## RPS26 Small ribosomal subunit protein eS26 in Homo sapiens (entries 1 to 233 of 699)

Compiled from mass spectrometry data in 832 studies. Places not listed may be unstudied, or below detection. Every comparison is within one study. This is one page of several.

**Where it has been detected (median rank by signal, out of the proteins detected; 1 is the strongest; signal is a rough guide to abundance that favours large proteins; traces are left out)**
  IMR-90 cells: no. 33 of 7500 (1 study)
  rectal cancer: no. 56 of 4000 (1 study)
  colon organoids: no. 92 of 7500 (1 study)
  HEL cells: no. 82 of 5500 (1 study)
  T-REx-293 cells: no. 110 of 8900 (1 study)
  prostate cancer cells: no. 110 of 7100 (3 studies, 90 to 700)
  colon goblet cells: no. 110 of 6800 (1 study)
  bone marrow plasma cells: no. 87 of 3900 (1 study)
  trophectoderm-like cells: no. 140 of 8600 (1 study)
  melanoma: no. 140 of 7300 (3 studies, 120 to 1100)
  transplanted colon organoids: no. 110 of 4700 (1 study)
  Merkel cell carcinoma xenograft tumor (Homo sapiens with Mus musculus): no. 190 of 11000 (1 study)
  intermediate monocytes: no. 120 of 4100 (1 study)
  KCNR cells: no. 190 of 8700 (1 study)
  kidney endothelial cells: no. 190 of 8500 (1 study)
  Mast97 cells: no. 200 of 8700 (1 study)
  blood outgrowth endothelial cells: no. 200 of 8300 (1 study)
  MAST109 cells: no. 200 of 8700 (1 study)
  HT-29 cells: no. 200 of 8300 (4 studies, 73 to 430)
  CD8+ CAR-T cells: no. 180 of 6400 (1 study)
  ovarian tumor: no. 230 of 8900 (1 study)
  brain endothelial cells: no. 220 of 8500 (1 study)
  LX-2 cells: no. 210 of 7300 (2 studies, 68 to 360)
  CD4+ CAR-T cells: no. 180 of 5100 (1 study)
  aortic endothelial cells: no. 240 of 8600 (1 study)
  lung endothelial cells: no. 240 of 8500 (1 study)
  liver endothelial cells: no. 250 of 8400 (1 study)
  neural progenitor cells: no. 230 of 7500 (2 studies, 170 to 300)
  iPSC-derived endothelial cells: no. 230 of 6700 (1 study)
  T24 cells: no. 210 of 5700 (3 studies, 85 to 2000)
  QBI-293 cells: no. 230 of 7000 (1 study)
  colorectal adenoma: no. 200 of 5200 (2 studies, 160 to 250)
  MV4-11 cells: no. 240 of 6700 (3 studies, 220 to 320)
  ES-2 cells: no. 200 of 4800 (1 study)
  lung microvascular endothelial cells: no. 200 of 4600 (1 study)
  OV81.2 cells: no. 260 of 7200 (1 study)
  intestine: no. 150 of 2600 (1 study)
  BE(2)-C cells: no. 220 of 5400 (2 studies, 110 to 340)
  aortic smooth muscle cells: no. 220 of 5300 (1 study)
  KM12 cells: no. 250 of 6700 (1 study)
  skin organoid epidermis: no. 260 of 7100 (1 study)
  cardiac endothelial cells: no. 280 of 8400 (1 study)
  lymphoma cell lines: no. 300 of 9100 (1 study)
  MM.1S cells: no. 250 of 6100 (4 studies, 160 to 430)
  gastric tumor tissue immune cells: no. 130 of 1600 (1 study)
  EBC-1 cells: no. 280 of 7100 (1 study)
  neuroepithelial stem cells: no. 190 of 3200 (1 study)
  skin tumor: no. 270 of 6500 (1 study)
  SW1463 cells: no. 320 of 8600 (1 study)
  pancreas: no. 250 of 5400 (4 studies, 130 to 1700)
  mobilized peripheral blood CD34+ cells: no. 320 of 8300 (1 study)
  cardiac organoids: no. 200 of 3400 (1 study)
  MEG-01 cells: no. 300 of 7300 (2 studies, 230 to 370)
  lung adenocarcinoma cells: no. 260 of 5600 (3 studies, 130 to 1800)
  OCI-AML3 cells: no. 230 of 4300 (1 study)
  brain organoids (Homo sapiens with Oropouche virus): no. 260 of 5200 (1 study)
  A2780 cells: no. 310 of 7300 (3 studies, 190 to 360)
  LS180 cells: no. 380 of 11000 (1 study)
  gingival fibroblasts (Homo sapiens with Human alphaherpesvirus 1): no. 260 of 5200 (1 study)
  AC16 cells: no. 300 of 6500 (2 studies, 280 to 320)
  SK-MEL-28 cells: no. 320 of 7000 (2 studies, 280 to 360)
  LS174T cells: no. 300 of 6000 (1 study)
  Panc-1 cells: no. 330 of 7200 (4 studies, 190 to 500)
  Ramos cells: no. 260 of 4300 (4 studies, 160 to 530)
  iPSC-derived midbrain progenitor cells: no. 320 of 6700 (1 study)
  SW620 cells: no. 260 of 4500 (4 studies, 120 to 640)
  leukemic stem/progenitor cells: no. 350 of 7800 (1 study)
  cardiac fibroblasts: no. 250 of 3900 (1 study)
  JHOC-5 cells: no. 330 of 6900 (2 studies, 310 to 340)
  A375 cells: no. 310 of 6000 (7 studies, 130 to 2100)
  oral squamous cell carcinoma: no. 270 of 4600 (1 study)
  NIH:OVCAR-3 cells: no. 280 of 4900 (1 study)
  gastric tumor tissue: no. 160 of 1500 (1 study)
  stratum corneum: no. 240 of 3500 (1 study)
  ventricular zone: no. 210 of 2600 (1 study)
  T cells: no. 280 of 4400 (5 studies, 120 to 610)
  SNU-387 cells: no. 340 of 6300 (2 studies, 250 to 420)
  umbilical vein endothelial cells: no. 320 of 5900 (3 studies, 140 to 520)
  AGS cells: no. 310 of 5300 (3 studies, 280 to 360)
  OCI-AML2 cells: no. 280 of 4400 (1 study)
  SEM cells: no. 380 of 8100 (1 study)
  intestinal organoid monolayers (Homo sapiens with microbial community): no. 340 of 6300 (1 study)
  BxPC-3 cells: no. 250 of 3400 (2 studies)
  CD8+ T cells: no. 220 of 2500 (2 studies, 170 to 270)
  SH-SY5Y cells: no. 370 of 7100 (11 studies, middle half 240 to 710)
  olfactory mucosa: no. 260 of 3300 (1 study)
  cortical plate: no. 220 of 2600 (1 study)
  IGROV1 cells: no. 320 of 5200 (1 study)
  BJ-5ta cells: no. 360 of 6400 (1 study)
  RPMI-8226 cells: no. 310 of 4500 (2 studies, 220 to 410)
  JSQ-3 cells: no. 270 of 3300 (1 study)
  SCC61 cells: no. 270 of 3300 (1 study)
  MD55A3 cells: no. 420 of 7700 (1 study)
  CHP-212 cells: no. 210 of 1900 (1 study)
  MCF10A cells: no. 380 of 6000 (6 studies, 130 to 3200)
  B cells: no. 270 of 2900 (3 studies, 71 to 2700)
  induced hepatocytes: no. 380 of 5900 (1 study)
  HEK293 cells: no. 410 of 6600 (24 studies, middle half 160 to 730)
  HepG2 cells: no. 420 of 7000 (16 studies, middle half 220 to 1300)
  H9 embryonic stem cells: no. 340 of 4600 (1 study)
  THP-1 macrophages: no. 360 of 4800 (8 studies, middle half 260 to 670)
  Huh7 cells: no. 430 of 7000 (10 studies, middle half 260 to 990)
  MelJuSo cells: no. 430 of 6700 (1 study)
  colon: no. 350 of 4400 (4 studies, 110 to 960)
  OVCAR-3 cells: no. 490 of 8700 (2 studies, 440 to 540)
  cardiac microtissue: no. 300 of 3300 (1 study)
  HGEK-16 gingival keratinocytes: no. 290 of 3100 (1 study)
  differentiated neurons: no. 300 of 3200 (1 study)
  pheochromocytoma cells: no. 320 of 3600 (1 study)
  myotubes: no. 320 of 3700 (2 studies, 280 to 370)
  OV231 cells: no. 460 of 7200 (1 study)
  OPM-2 cells: no. 510 of 8100 (1 study)
  olfactory bulb: no. 330 of 3300 (1 study)
  H292 cells: no. 230 of 1700 (1 study)
  epidermis: no. 250 of 1900 (3 studies, 170 to 410)
  HGEK-16 gingival keratinocytes (Homo sapiens with Aggregatibacter aphrophilus with Aggregatibacter actinomycetemcomitans): no. 340 of 3300 (1 study)
  RKO cells: no. 460 of 6300 (4 studies, 83 to 1900)
  HGEK-16 gingival keratinocytes (Homo sapiens with Aggregatibacter actinomycetemcomitans): no. 340 of 3300 (1 study)
  PSN1 cells: no. 560 of 8900 (1 study)
  THP-1 cells: no. 450 of 5900 (8 studies, middle half 260 to 1200)
  iPSC-derived podocytes: no. 350 of 3400 (1 study)
  HGEK-16 gingival keratinocytes (Homo sapiens with Aggregatibacter aphrophilus): no. 340 of 3300 (1 study)
  Huh7 xenograft tumor (Homo sapiens with Mus musculus): no. 400 of 4400 (1 study)
  LGG275 astrocytoma cells: no. 440 of 5300 (1 study)
  low-grade serous ovarian carcinoma cell lines: no. 450 of 5500 (1 study)
  LP-1 cells: no. 550 of 8100 (1 study)
  induced pluripotent stem cells: no. 520 of 7300 (13 studies, middle half 410 to 860)
  keratinocytes: no. 410 of 4400 (2 studies, 180 to 630)
  SW480 cells: no. 520 of 7200 (4 studies, 370 to 1000)
  iPSC-derived astrocytes: no. 510 of 6900 (3 studies, 260 to 1700)
  OVSAHO cells: no. 440 of 5000 (1 study)
  HCT-15 cells: no. 480 of 5900 (2 studies, 250 to 710)
  OECM-1 cells: no. 520 of 6700 (1 study)
  ovary: no. 380 of 3600 (2 studies, 300 to 460)
  K562 cells: no. 530 of 7000 (17 studies, middle half 270 to 1400)
  gastric tumor stroma: no. 250 of 1500 (1 study)
  SQ20B cells: no. 360 of 3200 (1 study)
  GAMG cells: no. 550 of 7400 (1 study)
  head and neck squamous cell carcinoma tumor: no. 620 of 9200 (1 study)
  skin fibroblasts: no. 470 of 5000 (4 studies, 380 to 570)
  choroid plexus organoids: no. 530 of 6300 (1 study)
  breast tumor: no. 460 of 4700 (4 studies, 100 to 1300)
  SCC-25 cells: no. 380 of 3300 (1 study)
  HK-2 cells: no. 460 of 4600 (2 studies, 290 to 630)
  HUVEC: no. 550 of 6500 (5 studies, 210 to 2100)
  CuFi-5 cells: no. 420 of 3700 (1 study)
  DLD-1 cells: no. 560 of 6600 (5 studies, 260 to 1400)
  brain microvascular endothelial cells: no. 490 of 4900 (5 studies, 310 to 550)
  esophagus: no. 410 of 3400 (3 studies, 280 to 1200)
  HaCaT cells: no. 540 of 5800 (5 studies, 160 to 3700)
  BT-474 cells: no. 560 of 6100 (3 studies, 440 to 3000)
  H1299 cells: no. 620 of 7300 (3 studies, 180 to 2300)
  vertebra: no. 550 of 5700 (1 study)
  iPSC-derived midbrain dopaminergic neurons: no. 600 of 6800 (2 studies, 120 to 1100)
  HT-1080 cells: no. 680 of 8500 (2 studies, 240 to 1100)
  HCT116 cells: no. 610 of 6700 (14 studies, middle half 420 to 1200)
  Purkinje cells: no. 430 of 3400 (1 study)
  NCI-H1650 cells: no. 430 of 3300 (1 study)
  brainstem: no. 470 of 4000 (1 study)
  Caki-1 cells: no. 350 of 2200 (1 study)
  U-87 MG cells: no. 650 of 7400 (3 studies, 120 to 1100)
  SK-N-BE(2) cells: no. 470 of 3800 (1 study)
  KURAMOCHI cells: no. 550 of 5100 (1 study)
  glioma stem cells: no. 650 of 7000 (3 studies, 310 to 3800)
  pelvis bone marrow: no. 570 of 5500 (1 study)
  H441 cells: no. 680 of 7600 (3 studies, 650 to 850)
  DKFZ-BT40 cells: no. 590 of 5600 (1 study)
  endothelial colony forming cells: no. 720 of 8300 (1 study)
  NLF cells: no. 480 of 3600 (1 study)
  HPNE cells: no. 560 of 4900 (1 study)
  pancreatic islets: no. 610 of 5800 (2 studies, 140 to 1100)
  naive B cells: no. 340 of 1800 (1 study)
  luminal progenitor cells: no. 630 of 5800 (1 study)
  glioblastoma stem cells: no. 480 of 3400 (1 study)
  hTERT-BJ-5ta fibroblasts: no. 400 of 2300 (1 study)
  OVCAR-8 cells: no. 660 of 6000 (1 study)
  MDA-MB-231 cells: no. 640 of 5600 (22 studies, middle half 320 to 1800)
  pancreatic stellate cells: no. 560 of 4200 (1 study)
  UMRC-2 cells: no. 420 of 2400 (1 study)
  CaOV3 cells: no. 610 of 5000 (1 study)
  brainstem organoids: no. 470 of 3000 (1 study)
  1321N1 cells: no. 920 of 11000 (1 study)
  thoracic aorta: no. 730 of 6800 (1 study)
  HSC-6 cells: no. 500 of 3200 (1 study)
  A549 cells: no. 730 of 6700 (22 studies, middle half 340 to 1700)
  cholangiocytes: no. 770 of 7500 (1 study)
  intracellular in epithelial cells (Pseudomonas aeruginosa with Homo sapiens): no. 580 of 4200 (1 study)
  EGI-1 cells: no. 680 of 5800 (1 study)
  lung: no. 680 of 5800 (5 studies, 270 to 940)
  olfactory neuroepithelial cells: no. 490 of 2900 (1 study)
  epidermal keratinocytes: no. 530 of 3400 (2 studies, 200 to 850)
  Calu-3 cells: no. 790 of 7400 (2 studies, 350 to 1200)
  prostate: no. 630 of 4700 (2 studies, 100 to 1100)
  PC-3 cells: no. 750 of 6600 (6 studies, 140 to 5500)
  NCI-H1975 cells: no. 820 of 7900 (1 study)
  interventricular septum: no. 690 of 5400 (1 study)
  Jurkat cells: no. 790 of 7100 (8 studies, middle half 460 to 1300)
  lung tumor: no. 710 of 5700 (4 studies, 470 to 2200)
  Calu-3 cells (Homo sapiens with Severe acute respiratory syndrome coronavirus 2): no. 810 of 7400 (4 studies, 220 to 2200)
  HEK293T cells: no. 710 of 5600 (24 studies, middle half 480 to 1000)
  embryonic stem cells: no. 750 of 6200 (2 studies, 380 to 1100)
  skull: no. 680 of 5100 (1 study)
  sensorimotor cortex: no. 540 of 3200 (1 study)
  PEO1 cells: no. 760 of 6300 (1 study)
  MIA PaCa-2 cells: no. 680 of 5000 (6 studies, 140 to 1300)
  placenta barrier model: no. 800 of 7000 (1 study)
  LN-229 cells: no. 520 of 2900 (1 study)
  carotid atherosclerotic plaque: no. 650 of 4400 (1 study)
  RPE1 cells: no. 540 of 3000 (3 studies, 140 to 2100)
  Caco-2 cells: no. 820 of 6800 (3 studies, 350 to 3700)
  DAOY cells: no. 770 of 5900 (2 studies, 490 to 1000)
  iPSC-derived macrophages: no. 730 of 5300 (3 studies, 400 to 3500)
  small airway: no. 520 of 2600 (1 study)
  786-O cells: no. 410 of 1600 (1 study)
  middle temporal gyrus: no. 580 of 3200 (1 study)
  astrocytes: no. 640 of 4000 (3 studies, 200 to 1600)
  placental villi: no. 580 of 3200 (1 study)
  ovarian carcinoma: no. 690 of 4400 (1 study)
  epithelium overlying fibroblastic foci: no. 530 of 2500 (1 study)
  NBL-S cells: no. 660 of 3900 (1 study)
  VL-17A cells: no. 830 of 6100 (1 study)
  neuroblastoma cells: no. 300 of 800 (1 study)
  IMR-32 cells: no. 600 of 3200 (1 study)
  skeletal muscle fibers: no. 460 of 1800 (3 studies, 370 to 1300)
  HAP1 cells: no. 910 of 7100 (6 studies, 100 to 1200)
  coronary artery endothelial cells: no. 670 of 3900 (4 studies, 220 to 1700)
  monocyte-derived mature dendritic cells (Homo sapiens with Human alphaherpesvirus 2): no. 670 of 3900 (1 study)
  monocyte-derived mature dendritic cells: no. 670 of 3900 (1 study)
  spleen: no. 620 of 3200 (1 study)
  HepaRG cells: no. 520 of 2200 (1 study)
  HCCLM3 cells: no. 840 of 5800 (1 study)
  WM-266-4 cells: no. 550 of 2500 (1 study)
  bone marrow mesenchymal stem cells: no. 700 of 4000 (3 studies, 180 to 1900)